# DARS1 – Aspartate--tRNA ligase, cytoplasmic, Bos taurus [Q3SYZ4]

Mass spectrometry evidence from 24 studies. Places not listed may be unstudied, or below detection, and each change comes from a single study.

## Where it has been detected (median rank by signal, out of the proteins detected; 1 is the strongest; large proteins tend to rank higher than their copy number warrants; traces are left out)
- rumen epithelium [rank 200 of 3000 (1 study)]
- granulosa cells [rank 350 of 4100 (1 study)]
- anterior pituitary [rank 350 of 3800 (1 study)]
- kidney [rank 430 of 5200 (1 study)]
- arcuate nucleus [rank 450 of 4300 (1 study)]
- myoblasts [rank 550 of 4800 (1 study)]
- skeletal muscle [rank 260 of 940 (1 study)]
- endometrial epithelial cells [rank 410 of 1700 (1 study)]
- 8-12 cell embryo [rank 490 of 1600 (1 study)]
- cumulus cells [rank 600 of 2100 (1 study)]
- longissimus thoracis muscle [rank 350 of 600 (1 study)]
- blastocyst [rank 670 of 2200 (2 studies, 590 to 740)]
- testis [rank 1000 of 4400 (1 study)]
- submandibular gland [rank 1000 of 3100 (1 study)]
- 4-6 cell embryo [rank 750 of 1600 (1 study)]
- corpus luteum [rank 780 of 1700 (1 study)]
- milk somatic cells [rank 800 of 1500 (1 study)]
- cerebral cortex [rank 770 of 1200 (1 study)]
- MDBK cells (Bos taurus with Caprine alphaherpesvirus 1) [rank 1700 of 3100 (1 study)]
- MDBK cells [rank 1800 of 3100 (1 study)]
- sperm [rank 1600 of 2500 (1 study)]

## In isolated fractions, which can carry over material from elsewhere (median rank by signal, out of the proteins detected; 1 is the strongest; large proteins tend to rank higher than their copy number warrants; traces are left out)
- lens cortex, insoluble fraction [rank 140 of 1200 (1 study)]
- uterine fluid, extracellular vesicles [rank 170 of 1200 (1 study)]
- BL20 cells, extracellular vesicles (Bos taurus with Theileria annulata) [rank 180 of 810 (1 study)]

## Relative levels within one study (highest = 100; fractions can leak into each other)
- oviduct decellularized extracellular matrix 100, ovarian medulla decellularized extracellular matrix 71, ovarian cortex decellularized extracellular matrix 54, endometrium decellularized extracellular matrix 46

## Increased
- small extracellular vesicles isolated by ultracentrifugation from foetal bovine serum | heat inactivation after EV depletion vs heat inactivation before EV depletion | 1.6x (n=3)

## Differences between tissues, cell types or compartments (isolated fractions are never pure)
- Bos taurus decellularized extracellular matrix | endometrium vs oviduct | 2x lower (n=10)